Protein abundance in human LNCaP prostate carcinoma cells (rows 1–242 of 6310)

LNCaP is an androgen-sensitive human prostate adenocarcinoma line derived from a lymph node metastasis. Cells were grown in RPMI with fetal bovine serum, harvested subconfluent and lysed whole in hot SDS buffer for label-free shotgun proteomics, within a survey of eleven human cell lines.

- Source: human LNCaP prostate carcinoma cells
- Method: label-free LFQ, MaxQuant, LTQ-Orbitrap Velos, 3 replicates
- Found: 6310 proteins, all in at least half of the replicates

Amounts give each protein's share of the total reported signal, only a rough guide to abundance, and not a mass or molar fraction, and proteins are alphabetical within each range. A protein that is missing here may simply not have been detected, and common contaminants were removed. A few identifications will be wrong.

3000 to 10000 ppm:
- AARS1 [P49588]
- ATP5F1B [P06576]
- CLTC [Q00610]
- EEF1A2 [Q05639]
- FOLH1 [Q04609]
- MAOA [P21397]
- MME [P08473]
- MYH9 [P35579]
- MYO6 [Q9UM54]
- NCAM2 [O15394]
- PARP1 [P09874]
- PCK2 [Q16822]
- PRKDC [P78527]

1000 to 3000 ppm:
- ACADVL [P49748]
- ACAT1 [P24752]
- ACO2 [Q99798]
- ACTN4 [O43707]
- AFG3L2 [Q9Y4W6]
- AIFM1 [O95831]
- AK2 [P54819]
- ALDH6A1 [Q02252]
- ALDOA [P04075]
- ANXA5 [P08758]
- ANXA6 [A6NN80]
- APEX1 [P27695]
- ASNS [P08243]
- ATP1A1 [P05023]
- ATP2A2 [P16615]
- ATP5F1A [P25705]
- ATP5PB [P24539]
- BANF1 [O75531]
- CAND1 [Q86VP6]
- CCT3 [P49368]
- CKB [P12277]
- CKMT1A [P12532]
- CNDP2 [Q96KP4]
- COMT [P21964]
- COPA [P53621]
- CYB5A [P00167]
- DBT [P11182]
- DDX1 [Q92499]
- DDX21 [Q9NR30]
- DDX39A [O00148]
- DHRS7 [Q9Y394]
- DHX15 [O43143]
- DYNC1H1 [Q14204]
- ECH1 [Q13011]
- ECHS1 [P30084]
- EEF1A1 [P68104]
- EEF1G [P26641]
- EEF2 [P13639]
- EIF4A1 [P60842]
- EIF4G1 [Q04637]
- EPHX1 [P07099]
- EPRS1 [P07814]
- ETFA [P13804]
- ETFB [P38117]
- FARSB [Q9NSD9]
- FASN [P49327]
- FECH [P22830]
- FH [P07954]
- GANAB [Q14697]
- GARS [Q75MN1]
- GCN1 [Q92616]
- GLUD1 [P00367]
- GOT2 [P00505]
- GPI [P06744]
- H4C1 [P62805]
- HADHA [P40939]
- HDGF [P51858]
- HMGB1/HMGB1P1 [P09429]
- HNRNPA3 [P51991]
- HNRNPC [P07910]
- HNRNPF [P52597]
- HNRNPH1 [P31943]
- HNRNPK [P61978]
- HNRNPL [P14866]
- HNRNPM [P52272]
- HNRNPR [O43390]
- HNRNPU [Q00839]
- HNRNPUL2 [Q1KMD3]
- HSP90AA1 [P07900]
- HSP90AB1/HSP90AB3P [P08238]
- HSP90B1 [P14625]
- HSPA1 [A8K5I0]
- HSPA4 [P34932]
- HSPA5 [P11021]
- HSPA8 [P11142]
- HSPA9 [P38646]
- HSPD1 [P10809]
- HYOU1 [Q9Y4L1]
- IARS1 [P41252]
- IARS2 [Q9NSE4]
- IDH2 [P48735]
- ILF2 [Q12905]
- ILF3 [Q12906]
- IMMT [Q16891]
- KPNB1 [Q14974]
- KRT18 [P05783]
- LAP3 [P28838]
- LARS1 [Q9P2J5]
- LDHB [P07195]
- LMAN1 [P49257]
- LMNB1 [P20700]
- LRPPRC [P42704]
- MAOB [P27338]
- MATR3 [A8MXP9]
- MDH2 [P40926]
- MYH10 [P35580]
- NANS [Q9NR45]
- NARS1 [O43776]
- NCL [P19338]
- NDUFA5 [Q16718]
- NIPSNAP1 [Q9BPW8]
- NIPSNAP3A [Q9UFN0]
- NME2 [P22392]
- NOP56 [O00567]
- NOP58 [Q9Y2X3]
- NPEPPS [P55786]
- NPM1 [P06748]
- NUMA1 [Q14980]
- OGDH [Q02218]
- OXCT1 [P55809]
- P4HB [P07237]
- PA2G4 [Q9UQ80]
- PAICS [P22234]
- PARK7 [Q99497]
- PDIA3 [P30101]
- PDIA4 [P13667]
- PDIA6 [Q15084]
- PEBP1 [P30086]
- PGAM1 [P18669]
- PGK1 [P00558]
- PHB1 [P35232]
- PHB2 [Q99623]
- PHGDH [O43175]
- PKM [P14618]
- PLCB4 [Q15147]
- PPA1 [Q15181]
- PPA2 [Q9H2U2]
- PPIA [P62937]
- PPIB [P23284]
- PPP2R1A [P30153]
- PRDX1 [Q06830]
- PRDX2 [P32119]
- PRDX3 [P30048]
- PRDX6 [P30041]
- PRPF8 [Q6P2Q9]
- PSAT1 [Q9Y617]
- RACK1 [P63244]
- RPL10A [P62906]
- RPL3 [P39023]
- RPL30 [P62888]
- RPL4 [P36578]
- RPN1 [P04843]
- RPS27A [P62979]
- RPS4X [P62701]
- RPS8 [P62241]
- RPS9 [P46781]
- RTCB [Q9Y3I0]
- SARS1 [P49591]
- SELENBP1 [Q13228]
- SFPQ [P23246]
- SHMT2 [P34897]
- SLC25A6 [P12236]
- SND1 [Q7KZF4]
- SNRNP200 [O75643]
- SORD [Q00796]
- SSB [P05455]
- STIP1 [P31948]
- SYNCRIP [O60506]
- TALDO1 [P37837]
- TARS1 [P26639]
- TCP1 [P17987]
- TKT [P29401]
- TPI1 [P60174]
- TPR [P12270]
- TRAP1 [Q12931]
- TRIM28 [Q13263]
- TUBB4B [P68371]
- TUFM [P49411]
- UBA1 [P22314]
- UQCRC2 [P22695]
- VARS1 [P26640]
- VCP [P55072]
- VDAC2 [P45880]
- XRCC6 [P12956]
- YARS1 [P54577]

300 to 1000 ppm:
- ACADM [P11310]
- ACLY [P53396]
- ASAH1 [Q13510]
- CALR [P27797]
- CCT2 [P78371]
- CCT5 [P48643]
- CDH1 [P12830]
- COPB1 [P53618]
- CSE1L [P55060]
- CTNNB1 [P35222]
- DDX17 [Q92841]
- DHX9 [Q08211]
- DKC1 [O60832]
- DLAT [P10515]
- EIF3A [Q14152]
- ENO1 [P06733]
- ERLIN2 [O94905]
- FKBP4 [Q02790]
- FLNB [O75369]
- GDI2 [P50395]
- GNL3 [Q9BVP2]
- GRHPR [Q9UBQ7]
- H1-5 [P16401]
- H3C15/H3-4/H3-5 [Q71DI3]
- HK1 [P19367]
- HSD17B4 [P51659]
- IQGAP1 [P46940]
- ISOC2 [Q96AB3]
- IVD [P26440]
- LETM1 [O95202]
- LMAN2 [Q12907]
- MACROH2A1 [O75367]
- MANF [P55145]
- MARS1 [P56192]
- MT-CO2 [P00403]
- MTHFD1 [P11586]
- NAXE [Q8NCW5]
- NDUFA10 [O95299]
- NDUFV1 [P49821]
- OPA1 [O60313]
- PRDX5 [P30044]
- PSMD2 [Q13200]
- RANBP2 [P49792]
- RPL5 [P46777]
- RPLP1 [P05386]
- RPS2 [P15880]
- SCARB2 [Q14108]
- SLC25A11 [Q02978]
- SLC25A3 [Q00325]
- STEAP2 [Q8NFT2]
- SUCLG2 [Q96I99]
- TOMM70 [O94826]
- TXN [P10599]
- VDAC1 [P21796]

Prostate-associated proteins rank among the most abundant, including monoamine oxidase A, neprilysin (MME) and prostate-specific membrane antigen (FOLH1). Mitochondrial enzymes such as PCK2, ACO2, MDH2 and creatine kinase U-type are also prominent.